Xenopus tropicalis got2 (Aspartate aminotransferase, mitochondrial)

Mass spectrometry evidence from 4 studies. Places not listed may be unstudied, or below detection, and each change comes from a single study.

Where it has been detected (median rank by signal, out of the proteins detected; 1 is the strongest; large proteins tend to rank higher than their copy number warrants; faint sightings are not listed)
• embryo — no. 43 of 1900 (1 study)
• toe tip — no. 95 of 2300 (1 study)
• toe tip with claw — no. 110 of 2100 (1 study)
• back skin — no. 230 of 2100 (1 study)
• stratum corneum — no. 120 of 290 (1 study)

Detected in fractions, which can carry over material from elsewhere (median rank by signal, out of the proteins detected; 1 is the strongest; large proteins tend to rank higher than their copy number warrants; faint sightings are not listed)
• skin, stratum corneum — no. 150 of 1200 (1 study)

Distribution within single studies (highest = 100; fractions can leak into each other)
• toe tip 100, toe tip with claw 97, back skin 46

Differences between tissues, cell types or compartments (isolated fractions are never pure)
• clawless outer toe tips vs back skin — Xenopus tropicalis — 2× higher (n=3)
• clawed inner toe tips vs back skin — Xenopus tropicalis — 2× higher (n=3)